## TG 10:0_16:0_17:1

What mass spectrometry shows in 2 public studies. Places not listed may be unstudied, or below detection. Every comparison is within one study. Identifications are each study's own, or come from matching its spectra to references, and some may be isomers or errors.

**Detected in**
* white adipose tissue (Homo sapiens)  1 study
* inguinal adipose tissue (Mus musculus)  1 study
* perigonadal adipose tissue (Mus musculus)  1 study